Title: Tcp1 – T-complex protein 1 subunit alpha in Mus musculus (entries 1 to 286 of 573)

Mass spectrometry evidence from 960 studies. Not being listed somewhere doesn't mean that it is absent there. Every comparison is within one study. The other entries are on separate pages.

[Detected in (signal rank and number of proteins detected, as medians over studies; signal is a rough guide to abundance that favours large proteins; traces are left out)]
- head  #43 of 5800 (1 study)
- blood progenitor cells  #66 of 8300 (1 study)
- mini-oocytes  #57 of 6000 (1 study)
- spermatocytes  #67 of 7000 (1 study)
- retinal progenitor cells  #56 of 4700 (1 study)
- somites  #71 of 7500 (1 study)
- Pfa1 cells  #53 of 4100 (1 study)
- gastruloids  #60 of 5000 (1 study)
- anterior presomitic mesoderm  #85 of 7500 (1 study)
- embryo head  #90 of 7400 (1 study)
- activated CD4+ T cells  #74 of 4600 (2 studies, 70 to 78)
- cortical neurons (Mus musculus with West Nile virus)  #77 of 4800 (1 study)
- neocortex  #80 of 5100 (1 study)
- B16-F10 cells  #98 of 7400 (1 study)
- KPK cells  #71 of 3700 (1 study)
- spermatogonia  #91 of 5900 (2 studies, 82 to 100)
- MutuDC cells  #95 of 6400 (1 study)
- RIL-175 cells  #53 of 1900 (1 study)
- CT26 cells  #56 of 2100 (1 study)
- posterior presomitic mesoderm  #100 of 7400 (1 study)
- round spermatids  #98 of 6100 (2 studies, 53 to 140)
- Th2 cells  #110 of 7200 (2 studies, 27 to 190)
- neural progenitor cells  #62 of 2400 (3 studies, 53 to 160)
- embryonic cerebral cortex  #100 of 6200 (2 studies, 38 to 160)
- LM3 cells  #98 of 5800 (1 study)
- ML-1 cells  #110 of 7000 (1 study)
- B16 cells  #98 of 5600 (1 study)
- MH22a cells  #110 of 6300 (1 study)
- Ba/F3 cells  #95 of 4900 (3 studies, 62 to 140)
- activated B cells  #120 of 7800 (2 studies, 110 to 130)
- activated splenocytes  #98 of 5000 (1 study)
- NSC-34 cells  #110 of 6300 (1 study)
- Hoxb8-FL cells  #71 of 2600 (1 study)
- iKras PDAC cells  #100 of 5100 (1 study)
- lens fiber cells  #69 of 2300 (1 study)
- CLU177 cells  #93 of 4100 (1 study)
- lymph node T cells  #120 of 7000 (1 study)
- tail tendon  #73 of 2300 (1 study)
- embryo  #110 of 5400 (2 studies, 35 to 190)
- sperm  #99 of 4200 (3 studies, 86 to 210)
- MPC3 cells  #77 of 2500 (1 study)
- cytotoxic T cells  #120 of 6600 (5 studies, 110 to 150)
- muscle satellite cells  #80 of 2700 (1 study)
- preCFU-E bone marrow progenitors  #100 of 4400 (1 study)
- testis  #110 of 4800 (10 studies, middle half 66 to 140)
- fetal liver HSPCs  #100 of 3800 (1 study)
- lens  #92 of 3100 (2 studies, 41 to 140)
- LLC cells  #120 of 5500 (1 study)
- mIMCD-3 cells  #120 of 5100 (2 studies, 110 to 130)
- embryonic stem cells  #120 of 4900 (26 studies, middle half 90 to 180)
- T-cell blasts  #110 of 4100 (1 study)
- spinal cord neural stem cells  #130 of 5400 (1 study)
- NCU10K cells  #110 of 3600 (1 study)
- bone marrow pro/pre-B cells  #120 of 4200 (1 study)
- late 2-cell embryo  #130 of 5200 (2 studies, 110 to 160)
- fibroblasts  #150 of 6400 (2 studies, 130 to 170)
- spleen T cells  #110 of 3300 (1 study)
- late 1-cell embryo  #140 of 5200 (2 studies, 130 to 160)
- KP-1 cells  #120 of 3600 (1 study)
- reticulocytes  #89 of 2000 (1 study)
- cortical cultures (Mus musculus with Human alphaherpesvirus 1)  #130 of 4100 (1 study)
- kidney medullary cells  #130 of 4200 (1 study)
- preMegE bone marrow progenitors  #130 of 4200 (1 study)
- IMG microglial cells  #180 of 7700 (2 studies, 180 to 190)
- neuroblastoma tumor  #200 of 8200 (2 studies, 150 to 240)
- tenocytes  #170 of 6200 (1 study)
- preosteoclasts  #170 of 5600 (1 study)
- bEnd.3 cells  #160 of 5300 (2 studies, 100 to 220)
- thymus  #200 of 7800 (3 studies, 78 to 300)
- lung adenocarcinoma cells  #170 of 5500 (1 study)
- primary neurons  #160 of 5000 (2 studies)
- full-grown oocytes  #130 of 3200 (2 studies, 91 to 170)
- lung tumor-derived cells  #99 of 1800 (1 study)
- NIH-3T3 cells  #160 of 4300 (9 studies, middle half 140 to 200)
- C2C12 cells  #190 of 6100 (2 studies, 160 to 220)
- pluripotent stem cells  #210 of 7000 (1 study)
- hematopoietic stem cells  #98 of 1500 (3 studies, 78 to 260)
- lung tumor  #180 of 5000 (2 studies, 130 to 220)
- RAW264.7 cells (Mus musculus with Streptococcus suis)  #130 of 2800 (1 study)
- AML cells  #190 of 5600 (1 study)
- lung fibroblasts  #220 of 7100 (1 study)
- Y1 cells  #150 of 3400 (1 study)
- germinal vesicle oocytes  #160 of 3800 (2 studies)
- midbrain  #180 of 5100 (1 study)
- blastocyst  #170 of 4200 (5 studies, 130 to 480)
- BV-2 cells  #210 of 6000 (5 studies, 100 to 330)
- CD4+ T cells  #210 of 6100 (9 studies, middle half 170 to 250)
- B cells  #220 of 6000 (3 studies, 76 to 240)
- morula  #140 of 2400 (4 studies, 120 to 460)
- induced regulatory T cells  #170 of 3800 (1 study)
- spleen B cells  #220 of 5900 (2 studies, 190 to 240)
- neural stem cells  #170 of 3600 (4 studies, 90 to 210)
- pulmonary artery smooth muscle cells  #140 of 2200 (1 study)
- N9 microglia  #230 of 6300 (1 study)
- pericytes  #200 of 5000 (1 study)
- naive CD4+ T cells  #170 of 3500 (4 studies, 100 to 310)
- cortico-hippocampal neurons  #180 of 3800 (1 study)
- AML12 cells  #190 of 4100 (3 studies, 110 to 300)
- cardiac outflow tract  #230 of 6200 (1 study)
- MII oocytes  #180 of 3800 (4 studies, 140 to 300)
- liver sinusoidal endothelial cells  #240 of 6500 (1 study)
- 8-cell embryo  #130 of 1900 (4 studies, 120 to 150)
- lymph node fibroblastic reticular cells  #160 of 2800 (1 study)
- CD8+ T cells  #240 of 6500 (15 studies, middle half 130 to 270)
- osteoclasts  #180 of 3400 (1 study)
- embryonic fibroblasts  #210 of 4800 (26 studies, middle half 160 to 300)
- T cells  #220 of 5100 (4 studies, 140 to 400)
- naive CD8+ T cells  #210 of 4700 (2 studies, 170 to 260)
- skin fibroblasts  #230 of 5400 (1 study)
- bone marrow monocytes  #200 of 4100 (1 study)
- small cell lung cancer cells  #240 of 5700 (1 study)
- MEF cells  #230 of 5100 (1 study)
- bone marrow inflammatory monocytes  #260 of 6700 (1 study)
- cortical projection neurons  #120 of 1400 (1 study)
- pre-B cells  #180 of 3000 (2 studies, 98 to 260)
- spinal cord stem cell cultures  #230 of 4900 (1 study)
- blood basophils  #200 of 3700 (1 study)
- TtT/GF cells  #150 of 2000 (1 study)
- ovary  #280 of 6900 (2 studies, 240 to 310)
- hippocampal neurons  #280 of 7300 (2 studies, 240 to 330)
- Neuro-2a cells  #240 of 5200 (4 studies, 110 to 360)
- glomeruli  #330 of 9700 (1 study)
- natural killer cells  #230 of 4600 (2 studies, 180 to 280)
- alveolar type 2 cells  #210 of 3700 (1 study)
- cortical neurons  #240 of 4900 (9 studies, middle half 93 to 360)
- CGR8 cells  #270 of 6000 (1 study)
- distal colon  #270 of 6000 (1 study)
- hematopoietic progenitor cells  #280 of 6600 (1 study)
- 1-cell embryo  #160 of 2000 (2 studies)
- alveolar macrophages  #220 of 4000 (1 study)
- immortalized macrophages  #210 of 3400 (2 studies, 110 to 300)
- back skin  #210 of 3600 (1 study)
- cortical thymic epithelial cells  #190 of 2900 (1 study)
- Hoxb8 progenitor cells  #250 of 4800 (1 study)
- activated T cells  #170 of 2300 (1 study)
- 2-cell embryo  #160 of 1800 (2 studies)
- nucleus pulposus  #240 of 4300 (1 study)
- embryonic heart ventricle  #81 of 500 (1 study)
- cancer-associated fibroblasts  #280 of 5500 (1 study)
- 4-cell embryo  #150 of 1700 (4 studies, 120 to 180)
- J774A.1 cells  #210 of 3200 (2 studies, 130 to 290)
- reprogrammed hepatocytes  #230 of 3800 (1 study)
- peritoneal exudate cells  #260 of 4700 (1 study)
- liver endothelial cells  #240 of 4100 (1 study)
- Th17 cells  #260 of 4600 (2 studies, 71 to 440)
- hepatocellular carcinoma tumor  #130 of 1100 (1 study)
- BMA3.1A7 cells  #280 of 5500 (1 study)
- spleen  #300 of 6100 (13 studies, middle half 240 to 350)
- peripheral nerve  #210 of 2900 (1 study)
- monocytic MDSCs  #170 of 1900 (1 study)
- immortalized bone marrow-derived macrophages  #260 of 4400 (5 studies, 89 to 580)
- primary myoblasts  #280 of 5000 (2 studies, 250 to 310)
- colon (Mus musculus with Citrobacter rodentium)  #270 of 4700 (1 study)
- proximal colon  #310 of 5900 (1 study)
- olfactory bulb  #240 of 3600 (3 studies, 180 to 660)
- intestinal organoids  #270 of 4600 (3 studies, 200 to 300)
- 3T3-L1 adipocytes  #220 of 3000 (1 study)
- lung neutrophils  #260 of 4000 (2 studies, 220 to 290)
- cardiac endothelial cells  #190 of 2100 (1 study)
- oocytes  #190 of 2000 (8 studies, middle half 160 to 240)
- neural retina  #330 of 6200 (2 studies, 240 to 420)
- metaphase II oocytes  #170 of 1600 (1 study)
- peritoneal mast cells  #290 of 4700 (1 study)
- jejunum  #280 of 4500 (4 studies, 130 to 1000)
- pancreatic epithelial cells  #310 of 5400 (1 study)
- ventral tegmental area  #240 of 3200 (1 study)
- RAW264.7 cells  #270 of 3800 (6 studies, 84 to 880)
- granulosa cells  #240 of 3200 (1 study)
- Pfa1 embryonic fibroblasts  #190 of 1900 (1 study)
- cultured hippocampal neurons  #290 of 4400 (1 study)
- forepaw  #260 of 3500 (1 study)
- spinal cord macrophages  #410 of 8400 (1 study)
- inhibitory forebrain neurons  #270 of 3800 (1 study)
- mixed forebrain culture  #260 of 3300 (1 study)
- γδT17 cells  #360 of 6100 (1 study)
- pancreatic cancer cells  #390 of 7100 (1 study)
- pancreatic cancer organoids  #330 of 5100 (1 study)
- podocytes  #350 of 5500 (2 studies, 200 to 500)
- cortical astrocytes  #290 of 3900 (2 studies, 290 to 300)
- GT1-7 cells  #290 of 3700 (1 study)
- hepatoma cells  #440 of 8600 (1 study)
- prefrontal cortex  #360 of 5600 (4 studies, 240 to 380)
- oocytes and preimplantation embryos  #250 of 2600 (1 study)
- corpus callosum  #360 of 5100 (2 studies, 340 to 390)
- marginal zone B cells  #360 of 4900 (1 study)
- splenic marginal zone B cells  #360 of 4900 (1 study)
- hippocampal CA pyramidal cell layer  #320 of 3800 (1 study)
- LSK hematopoietic stem and progenitor cells  #200 of 1500 (1 study)
- C2C12 myoblasts  #220 of 1700 (1 study)
- dorsal root ganglion  #470 of 7900 (3 studies, 74 to 480)
- bone marrow-derived macrophages  #320 of 3600 (13 studies, middle half 170 to 420)
- leukemia stem cells  #420 of 6100 (2 studies, 270 to 570)
- calvaria  #370 of 4600 (1 study)
- right atrium  #400 of 5500 (2 studies, 310 to 490)
- cultured microglia  #460 of 7000 (1 study)
- thalamus  #390 of 5200 (2 studies, 290 to 490)
- left atrium  #410 of 5300 (2 studies, 330 to 480)
- brain  #370 of 4400 (46 studies, middle half 290 to 580)
- diaphragm  #440 of 6100 (1 study)
- paw skin  #470 of 6900 (2 studies, 460 to 480)
- middle cerebral artery  #180 of 1100 (1 study)
- striatum  #380 of 4700 (11 studies, middle half 360 to 540)
- cochlea  #200 of 1300 (1 study)
- retina  #310 of 3000 (16 studies, middle half 170 to 460)
- splenic CD4+ T cells  #240 of 1700 (1 study)
- cecum  #370 of 4200 (1 study)
- E0771 cells  #450 of 6000 (1 study)
- cerebral cortex  #390 of 4400 (16 studies, middle half 350 to 420)
- Hepa 1-6 cells  #460 of 6100 (2 studies, 320 to 600)
- dentate gyrus granule cell layer  #360 of 3700 (1 study)
- suprachiasmatic nucleus  #230 of 1500 (1 study)
- Hoxb8-derived macrophages  #430 of 5100 (2 studies, 390 to 470)
- forebrain excitatory neurons  #410 of 4700 (1 study)
- forearm bone  #480 of 6400 (1 study)
- MIN6 cells  #450 of 5600 (2 studies, 230 to 670)
- Paneth cells  #410 of 4600 (1 study)
- muscle  #360 of 3500 (3 studies, 250 to 530)
- colon crypt stem cells  #240 of 1600 (1 study)
- C2C12 myotubes  #370 of 3700 (4 studies, 250 to 820)
- colon  #350 of 3300 (12 studies, middle half 310 to 400)
- bone marrow neutrophils  #380 of 3700 (4 studies, 260 to 420)
- dendritic cells  #150 of 560 (1 study)
- EpH4 cells  #270 of 1800 (1 study)
- pancreatic islets  #480 of 5500 (7 studies, 240 to 700)
- macrophages  #470 of 5500 (2 studies, 440 to 510)
- hippocampus  #410 of 4000 (46 studies, middle half 330 to 620)
- sublingual gland  #410 of 3900 (1 study)
- peritoneal macrophages  #540 of 6800 (1 study)
- hippocampal slice culture  #280 of 1800 (1 study)
- Paneth cells (Mus musculus with Salmonella enterica)  #450 of 4600 (1 study)
- hypothalamus  #420 of 3900 (9 studies, middle half 360 to 450)
- spinal cord  #380 of 3300 (6 studies, 270 to 520)
- dorsal root ganglion macrophages  #290 of 1900 (1 study)
- forebrain  #460 of 4700 (2 studies, 310 to 610)
- small intestine epithelium  #440 of 4200 (2 studies, 300 to 590)
- bone marrow  #360 of 2600 (5 studies, 310 to 410)
- medial prefrontal cortex  #340 of 2400 (1 study)
- kidney glomerulus  #650 of 8800 (1 study)
- pelvis  #550 of 6100 (1 study)
- colon epithelial cells  #480 of 4700 (5 studies, 77 to 600)
- submandibular gland  #440 of 3900 (1 study)
- bone marrow-derived dendritic cells  #390 of 2900 (2 studies, 390 to 400)
- bone marrow-derived dendritic cells (Mus musculus with Murine coronavirus)  #370 of 2600 (1 study)
- calvarial osteoblasts  #520 of 4800 (1 study)
- brainstem  #530 of 5000 (2 studies, 380 to 680)
- glomerulus  #480 of 4200 (5 studies, 320 to 1700)
- cortical cultures  #390 of 2700 (2 studies, 140 to 630)
- epididymal white adipose tissue  #520 of 4800 (5 studies, 290 to 1000)
- mammary tumor cells  #400 of 2800 (2 studies, 100 to 690)
- small mesenteric artery  #250 of 1100 (1 study)
- PMJ2-R cells  #150 of 370 (1 study)
- lineage-negative bone marrow cells  #500 of 4000 (1 study)
- colon epithelium (Mus musculus with Citrobacter rodentium)  #630 of 6300 (1 study)
- stomach  #700 of 7700 (3 studies, 660 to 730)
- dentate gyrus  #490 of 3800 (2 studies, 250 to 730)
- intestinal epithelial cells  #690 of 7300 (1 study)
- microglia  #600 of 5600 (10 studies, middle half 460 to 810)
- sciatic nerve  #610 of 5500 (6 studies, 170 to 830)
- large intestine  #710 of 7300 (1 study)
- type II pneumocytes  #330 of 1600 (1 study)
- kidney  #580 of 4800 (28 studies, middle half 450 to 720)
- lung  #590 of 5000 (21 studies, middle half 450 to 700)
- blood myeloid cells  #650 of 6000 (1 study)
- small intestine  #600 of 5200 (3 studies, 320 to 880)
- nucleus accumbens  #350 of 1700 (4 studies, 270 to 510)
- colon absorptive progenitor cells  #340 of 1600 (1 study)
- gonadal adipose tissue  #680 of 6400 (1 study)
- thoracic aorta  #560 of 4400 (2 studies)
- quadriceps muscle  #480 of 3100 (3 studies, 460 to 1500)
- femur  #520 of 3700 (2 studies, 510 to 540)
- muscle stem cells  #660 of 5900 (2 studies, 450 to 860)
- aortic arch  #380 of 1900 (2 studies, 260 to 510)
- splenic red pulp macrophages  #700 of 6400 (1 study)
- cerebellum  #520 of 3500 (12 studies, middle half 410 to 640)
- cornea (Mus musculus with Homo sapiens)  #250 of 830 (1 study)
- motor cortex  #400 of 2100 (1 study)
- glomerular endothelial cells  #560 of 4000 (1 study)
- J774A.1 cells (Mus musculus with Mycobacterium smegmatis)  #180 of 430 (1 study)
- Hoxb8-derived neutrophils  #560 of 3900 (1 study)
- bone marrow stromal cells  #250 of 800 (1 study)
- liver  #600 of 4500 (96 studies, middle half 480 to 740)
- visceral adipose tissue  #720 of 6300 (2 studies, 690 to 740)
- brain endothelial cells  #550 of 3700 (6 studies, 510 to 830)
- gastric epithelial cells  #600 of 4400 (1 study)
- colonic mucus  #360 of 1500 (1 study)
- rod photoreceptors  #300 of 1100 (1 study)